UPF3B – Regulator of nonsense transcripts 3B, Homo sapiens (entries 1 to 242 of 484)

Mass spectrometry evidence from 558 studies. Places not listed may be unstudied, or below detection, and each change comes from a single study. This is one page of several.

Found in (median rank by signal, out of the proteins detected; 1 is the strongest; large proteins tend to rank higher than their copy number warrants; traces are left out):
- T2 cells — no. 1100 of 4700 (1 study)
- NCI-H929 cells — no. 1600 of 8500 (1 study)
- KM12L4a cells — no. 1300 of 5600 (1 study)
- JJN-3 cells — no. 1600 of 8400 (1 study)
- Ishikawa cells — no. 1500 of 6800 (1 study)
- NALM-6 cells — no. 1700 of 8100 (1 study)
- double-positive cells — no. 1600 of 5800 (1 study)
- neurons — no. 1600 of 5800 (1 study)
- T-ALL cells — no. 1900 of 7500 (1 study)
- LS180 cells — no. 2300 of 11000 (1 study)
- NT2 cells — no. 1800 of 6100 (2 studies, 1200 to 2400)
- MDA-MB-468 cells — no. 1800 of 6200 (4 studies, 1400 to 2100)
- SEM cells — no. 2100 of 8100 (1 study)
- KM12 cells — no. 1800 of 5500 (2 studies, 1500 to 2100)
- HaCaT cells (Homo sapiens with Human alphaherpesvirus 1) — no. 1900 of 5800 (1 study)
- BT-20 cells — no. 1900 of 6000 (2 studies, 1500 to 2400)
- U937 cells — no. 1800 of 5400 (6 studies, 1500 to 3400)
- HT-29 cells — no. 2200 of 7500 (5 studies, 1300 to 4300)
- Flp-In T-REx 293 cells — no. 2300 of 8300 (1 study)
- HL-60 cells — no. 1900 of 5500 (4 studies, 1700 to 3400)
- OCI cells — no. 1400 of 2900 (1 study)
- HEK293T cells — no. 1900 of 5300 (45 studies, middle half 1600 to 2300)
- HAP1 cells — no. 2200 of 7100 (9 studies, middle half 2000 to 2500)
- urothelial cells — no. 2300 of 7500 (1 study)
- iPSC-derived cardiomyocyte differentiation culture — no. 1800 of 4400 (1 study)
- HMy2.C1R cells — no. 2400 of 7700 (1 study)
- SW480 and SW620 cells — no. 1600 of 3700 (1 study)
- embryoid bodies — no. 2300 of 7200 (1 study)
- OCI-Ly1 cells — no. 2400 of 7900 (1 study)
- urothelial cells (Homo sapiens with BK polyomavirus) — no. 2400 of 7500 (1 study)
- CD4+ T cells — no. 2400 of 7700 (2 studies, 1500 to 3300)
- AsPC-1 cells — no. 2200 of 6700 (1 study)
- MOLT-4 cells — no. 2100 of 5600 (2 studies, 2000 to 2200)
- induced pluripotent stem cells — no. 2400 of 7700 (14 studies, middle half 2200 to 3000)
- TEX cells — no. 2300 of 6800 (1 study)
- renal proximal tubular epithelial cells — no. 2400 of 7500 (1 study)
- Kasumi-1 cells — no. 1900 of 4500 (3 studies, 1700 to 2900)
- telencephalic organoids — no. 2200 of 5900 (1 study)
- T24 cells — no. 2500 of 7700 (2 studies, 1700 to 3300)
- K562 cells — no. 2200 of 6200 (19 studies, middle half 1800 to 2800)
- embryonic stem cells — no. 2400 of 7200 (5 studies, 800 to 3000)
- renal proximal tubular epithelial cells (Homo sapiens with BK polyomavirus) — no. 2500 of 7500 (1 study)
- K029A cells — no. 2300 of 6600 (1 study)
- cervical squamous cell carcinoma cells — no. 2300 of 6300 (1 study)
- pancreatic cancer cells — no. 2300 of 6300 (3 studies, 1900 to 3300)
- stem cell-derived cerebral organoids — no. 2200 of 5600 (1 study)
- neural progenitor cells — no. 2500 of 7300 (3 studies, 1600 to 3400)
- MIA PaCa-2 cells — no. 2300 of 6100 (7 studies, 2000 to 4600)
- UT-7 cells — no. 2200 of 5900 (1 study)
- BT-549 cells — no. 2500 of 7000 (3 studies, 1900 to 3200)
- KCNR cells — no. 2800 of 8700 (1 study)
- H460 cells — no. 2400 of 6500 (1 study)
- SW620 cells — no. 2500 of 6800 (3 studies, 2300 to 2800)
- iPSC-derived midbrain progenitor cells — no. 2500 of 6700 (1 study)
- cancer cell lines — no. 2500 of 6900 (2 studies, 1800 to 3300)
- mammary xenograft tumor (Homo sapiens with Mus musculus) — no. 2800 of 8100 (1 study)
- iPS cells — no. 2600 of 7100 (2 studies, 1700 to 3600)
- HEK293 cells — no. 2600 of 6800 (37 studies, middle half 2000 to 3000)
- A549 cells (Homo sapiens with Severe acute respiratory syndrome coronavirus 2) — no. 2500 of 6000 (2 studies, 2200 to 2700)
- TIG-3 cells — no. 2600 of 6700 (1 study)
- LNCaP AI cells — no. 2600 of 6700 (1 study)
- Ramos cells — no. 2400 of 5500 (4 studies, 1500 to 3000)
- mammary epithelial and breast cancer cell lines — no. 2100 of 4300 (1 study)
- Flp-In 293 cells — no. 2800 of 7700 (1 study)
- NCI-H1568 cells — no. 2700 of 7200 (1 study)
- HEK293T cells (Homo sapiens with Severe acute respiratory syndrome coronavirus 2) — no. 2300 of 5200 (1 study)
- RPMI-8226 cells — no. 2600 of 6200 (2 studies, 2200 to 2900)
- LM2 cells — no. 2800 of 7400 (1 study)
- SCC13 cells — no. 2200 of 4400 (1 study)
- lymphoma cell lines — no. 3200 of 9100 (1 study)
- RS4;11 cells — no. 2500 of 5800 (1 study)
- tonsil — no. 2400 of 5000 (1 study)
- HFFF-TERT fibroblasts (Homo sapiens with Human betaherpesvirus 5) — no. 2800 of 7000 (2 studies, 1600 to 4000)
- T-REx-293 cells — no. 2800 of 7100 (2 studies, 2600 to 3000)
- PANC-1 cells — no. 2800 of 7200 (4 studies, 2100 to 3000)
- glioma stem cells — no. 2800 of 7000 (3 studies, 1600 to 4800)
- KMS-34 cells — no. 2300 of 4700 (1 study)
- HEL92.1.7 cells — no. 2600 of 5800 (1 study)
- AMO-1 cells — no. 2500 of 5300 (1 study)
- PLB-985 cells — no. 2600 of 5900 (1 study)
- iPSC-derived neural cells — no. 3100 of 8300 (1 study)
- CD34+ hematopoietic stem/progenitor cells — no. 2800 of 7000 (1 study)
- MRC-5 cells (Homo sapiens with Simian adenovirus Y25 with Severe acute respiratory syndrome coronavirus 2) — no. 2600 of 5900 (1 study)
- HLE-B3 cells — no. 2300 of 4600 (1 study)
- colon cancer cells — no. 2700 of 6100 (1 study)
- NT2-D1 cells — no. 2400 of 4800 (1 study)
- A549-ACE2 cells — no. 2600 of 5700 (2 studies, 2100 to 3100)
- MRC-5 cells — no. 2400 of 4700 (2 studies, 2100 to 2600)
- A549 cells (Homo sapiens with Simian adenovirus Y25 with Severe acute respiratory syndrome coronavirus 2) — no. 2800 of 6400 (1 study)
- iPSC-derived neurons — no. 2900 of 6800 (6 studies, 2300 to 4400)
- RC-K8 cells — no. 3100 of 7800 (1 study)
- AML cells — no. 2600 of 5700 (2 studies, 2300 to 3000)
- SD-1 cells — no. 2600 of 5700 (1 study)
- 22Rv1 cells — no. 2500 of 5100 (3 studies, 1100 to 3100)
- frontal lobe — no. 1900 of 3000 (1 study)
- AC16 cells (Homo sapiens with Severe acute respiratory syndrome coronavirus 2) — no. 2300 of 4400 (1 study)
- JeKo-1 cells — no. 2600 of 5500 (1 study)
- MAST109 cells — no. 3300 of 8700 (1 study)
- MV4-11 cells — no. 2900 of 6700 (5 studies, 2500 to 4200)
- skull bone marrow — no. 2300 of 4300 (1 study)
- SKOV3-IP1 cells — no. 2800 of 6300 (1 study)
- bone marrow plasma cells — no. 2800 of 5900 (1 study)
- low-grade serous ovarian cancer cells — no. 2100 of 3400 (1 study)
- HMC3 cells — no. 3200 of 8100 (2 studies, 2300 to 4200)
- HCT-15 cells — no. 2800 of 5900 (2 studies, 2200 to 3400)
- HT-1080 cells — no. 3300 of 8200 (3 studies, 3300 to 4300)
- iPSC-derived cortical neurons — no. 2700 of 5500 (2 studies, 2300 to 3100)
- 293T cells (Homo sapiens with Severe acute respiratory syndrome coronavirus 2) — no. 3200 of 7600 (1 study)
- 293T cells — no. 3200 of 7600 (1 study)
- WM239A cells — no. 3100 of 7200 (1 study)
- NB4 cells — no. 2600 of 4900 (2 studies, 2500 to 2600)
- HFFF2 cells (Homo sapiens with Human betaherpesvirus 5) — no. 3000 of 6800 (1 study)
- KBM-7 cells — no. 3200 of 7500 (1 study)
- 1BR3-hTERT cells — no. 3200 of 7400 (1 study)
- LGG275 astrocytoma cells — no. 2700 of 5300 (1 study)
- HFFF-TERT fibroblasts (Homo sapiens with human cytomegalovirus) — no. 2800 of 5800 (1 study)
- Jurkat cells — no. 3100 of 7100 (10 studies, middle half 2400 to 3600)
- HEK293 Flp-In cells — no. 3400 of 8400 (1 study)
- Hs 578T cells — no. 2700 of 5500 (1 study)
- GAMG cells — no. 3100 of 7000 (2 studies, 3000 to 3200)
- KYSE-270 cells — no. 3400 of 8300 (1 study)
- pluripotent stem cells — no. 2800 of 5600 (1 study)
- KG-1 cells — no. 2900 of 6000 (1 study)
- HK-2 cells (Homo sapiens with Severe acute respiratory syndrome coronavirus 2) — no. 2500 of 4300 (1 study)
- HFFF2 cells — no. 3100 of 6700 (1 study)
- peripheral blood mononuclear cells — no. 3000 of 6300 (3 studies, 2900 to 3200)
- SNU-C5 cells (Homo sapiens with Escherichia coli) — no. 3600 of 9100 (1 study)
- SET-2 cells — no. 3000 of 5900 (1 study)
- Mono-Mac-6 cells — no. 3000 of 6000 (1 study)
- OCI-AML2 cells — no. 2600 of 4400 (2 studies, 1800 to 3300)
- leukemic stem/progenitor cells — no. 3400 of 7800 (1 study)
- Expi293F cells — no. 2200 of 3400 (1 study)
- SK-N-BE(2) cells — no. 3100 of 6600 (2 studies, 2500 to 3700)
- mobilized peripheral blood CD34+ cells — no. 3500 of 8300 (1 study)
- HCCLM3 cells — no. 3000 of 5800 (1 study)
- VCaP cells — no. 3300 of 7100 (1 study)
- 143B cells — no. 2600 of 4500 (1 study)
- Ewing sarcoma xenograft tumors (Homo sapiens with Mus musculus) — no. 2900 of 5600 (1 study)
- A549 cells (Homo sapiens with Influenza A virus) — no. 3600 of 8600 (3 studies, 3200 to 3700)
- THP-1 cells — no. 3000 of 6100 (10 studies, middle half 2400 to 3300)
- EOL-1 cells — no. 3000 of 5900 (1 study)
- MCF-7 cells — no. 3300 of 7000 (14 studies, middle half 2400 to 3700)
- PL-21 cells — no. 3000 of 5700 (1 study)
- SW480 cells — no. 3300 of 6900 (7 studies, 2300 to 4400)
- KM12SM cells — no. 3200 of 6700 (1 study)
- SIG-M5 cells — no. 3000 of 5800 (1 study)
- COR-L24 cells — no. 3600 of 8500 (1 study)
- spleen — no. 2200 of 3200 (1 study)
- Caco-2 cells (Homo sapiens with Severe acute respiratory syndrome coronavirus 2) — no. 2900 of 5200 (3 studies, 2400 to 4500)
- HFFF-TERT fibroblasts — no. 3300 of 6900 (2 studies, 2700 to 3800)
- SNU-C5 cells — no. 3500 of 8000 (1 study)
- SW1990 cells — no. 3300 of 7000 (1 study)
- T cells — no. 2500 of 4000 (3 studies, 2500 to 3300)
- cultured breast cell line — no. 3300 of 6900 (1 study)
- Huh7 cells (Homo sapiens with Severe acute respiratory syndrome coronavirus 2) — no. 3100 of 5900 (2 studies, 2300 to 3900)
- Panc 10.05 cells — no. 3000 of 5500 (1 study)
- SH-SY5Y cells — no. 3600 of 8000 (10 studies, middle half 3300 to 4000)
- SiHa cells (Homo sapiens with Human papillomavirus type 16) — no. 2500 of 3900 (1 study)
- KM12C cells — no. 3300 of 6800 (1 study)
- MOLM-13 cells — no. 3100 of 5800 (3 studies, 2600 to 3800)
- Caco-2 cells — no. 3300 of 6800 (3 studies, 860 to 4600)
- HFFF-TERT fibroblasts (Homo sapiens with Vaccinia virus) — no. 3400 of 6900 (2 studies, 2800 to 3900)
- LS1034 cells — no. 3600 of 7900 (1 study)
- prefrontal cortex — no. 3700 of 8500 (1 study)
- ARPE-19 cells — no. 3700 of 8300 (1 study)
- RPE1 cells — no. 2900 of 5100 (2 studies)
- QBI-293 cells — no. 3400 of 7000 (1 study)
- LS174T cells — no. 3200 of 6000 (1 study)
- HCT116 cells — no. 3300 of 6300 (19 studies, middle half 2600 to 3700)
- AC16 cells — no. 3300 of 6500 (2 studies, 2700 to 4000)
- cerebral organoids — no. 3400 of 6800 (5 studies, 2700 to 3600)
- lung microvascular endothelial cells — no. 2800 of 4600 (1 study)
- DLD-1 cells — no. 3900 of 8900 (3 studies, 3300 to 4100)
- Huh7 xenograft tumor (Homo sapiens with Mus musculus) — no. 2800 of 4400 (1 study)
- NCI-H660 cells — no. 4100 of 9500 (1 study)
- trophectoderm-like cells — no. 3900 of 8600 (1 study)
- HUVEC-CS cells — no. 3200 of 5900 (1 study)
- medulloblastoma tumor — no. 3800 of 8300 (1 study)
- pelvis bone marrow — no. 3100 of 5500 (1 study)
- melanoma cells — no. 3600 of 7400 (1 study)
- osteosarcoma cells — no. 3500 of 7100 (1 study)
- iPSC-derived cardiomyocytes — no. 3900 of 8500 (2 studies, 3600 to 4200)
- EBC-1 cells — no. 3600 of 7100 (1 study)
- HPAC cells — no. 3300 of 6100 (1 study)
- A549 cells — no. 3600 of 7300 (17 studies, middle half 2700 to 4100)
- iPSC-derived neuronal cells — no. 3700 of 7600 (1 study)
- KG-1a cells — no. 3300 of 6000 (1 study)
- ME-1 cells — no. 3200 of 5800 (1 study)
- A549-ACE2 cells (Homo sapiens with Severe acute respiratory syndrome coronavirus 2) — no. 3100 of 5200 (3 studies, 2100 to 3300)
- H441 cells — no. 3800 of 7700 (2 studies, 3500 to 4000)
- head and neck squamous cell carcinoma tumor — no. 4100 of 9200 (1 study)
- D283 Med cells — no. 4200 of 9600 (1 study)
- SNU-423 cells — no. 3500 of 6600 (1 study)
- ML-2 cells — no. 3300 of 5800 (1 study)
- U1 cells (Homo sapiens with Human immunodeficiency virus 1) — no. 3500 of 6400 (1 study)
- iPSC-derived retinal pigment epithelium — no. 3700 of 7600 (1 study)
- cancer-associated fibroblasts — no. 3500 of 6700 (2 studies, 2900 to 4200)
- A549-hACE2 cells (Homo sapiens with Severe acute respiratory syndrome coronavirus 2) — no. 3500 of 6700 (1 study)
- prostate cancer cells — no. 3600 of 7100 (3 studies, 930 to 3600)
- vertebra bone marrow — no. 3200 of 5400 (1 study)
- OCI-AML3 cells — no. 3400 of 6000 (1 study)
- Mast97 cells — no. 4000 of 8700 (1 study)
- skin organoid epidermis — no. 3600 of 7100 (1 study)
- 1321N1 cells — no. 4500 of 11000 (1 study)
- A375R cells — no. 3300 of 5600 (1 study)
- SKM-1 cells — no. 3400 of 6000 (1 study)
- RKO cells — no. 3700 of 7000 (5 studies, 2300 to 4900)
- glioblastoma cells — no. 4100 of 8700 (2 studies, 2700 to 5400)
- CA1 region of hippocampus — no. 3200 of 5300 (1 study)
- MM.1S cells — no. 3400 of 5900 (7 studies, 3100 to 4600)
- U251 cells — no. 3600 of 6600 (2 studies, 3200 to 4000)
- CaOV3 cells — no. 3100 of 5000 (1 study)
- OPM-2 cells — no. 4000 of 8100 (1 study)
- HaCaT cells — no. 4000 of 8400 (3 studies, 1900 to 4100)
- A549-hACE2 cells — no. 3600 of 6700 (1 study)
- OVSAHO cells — no. 3100 of 5000 (1 study)
- BeWo b30 cells — no. 2800 of 4000 (1 study)
- blood platelets — no. 2800 of 4100 (1 study)
- gastric cancer cell lines — no. 3900 of 7500 (1 study)
- MDA-MB-231 cells — no. 3500 of 6300 (14 studies, middle half 3000 to 4000)
- U2OS cells — no. 3900 of 7800 (6 studies, 2300 to 5300)
- SK-N-BE(2)-C cells — no. 3100 of 4700 (1 study)
- dermal microvascular endothelial cells — no. 3700 of 6700 (2 studies, 3600 to 3800)
- MEG-01 cells — no. 3800 of 7300 (2 studies, 2900 to 4800)
- testis — no. 3400 of 5700 (1 study)
- Merkel cell carcinoma xenograft tumor (Homo sapiens with Mus musculus) — no. 4600 of 11000 (1 study)
- hippocampus — no. 3300 of 5300 (1 study)
- entorhinal cortex — no. 3100 of 4800 (1 study)
- MEL202 R625G-DEG cells — no. 4000 of 7900 (1 study)
- LP-1 cells — no. 4100 of 8100 (1 study)
- PC-3 cells — no. 3900 of 7600 (3 studies, 3700 to 5000)
- HepG2 cells — no. 4100 of 8200 (9 studies, middle half 3600 to 5200)
- iPSC-derived macrophages — no. 4300 of 9100 (1 study)
- A549-ACE2 cells (Homo sapiens with Severe acute respiratory syndrome-related coronavirus) — no. 3100 of 4800 (1 study)
- fibroblasts (Homo sapiens with Murine respirovirus) — no. 3900 of 7300 (1 study)
- CD8+ CAR-T cells — no. 3600 of 6400 (1 study)
- A375 cells — no. 3800 of 6800 (7 studies, 1200 to 5300)
- microglia — no. 3900 of 7200 (1 study)
- naive T cells — no. 3400 of 5400 (1 study)
- fibroblasts (Homo sapiens with human cytomegalovirus) — no. 3700 of 6600 (1 study)
- H1299 cells — no. 4000 of 7500 (2 studies, 3800 to 4200)
- OVCAR-8 cells — no. 3800 of 6600 (1 study)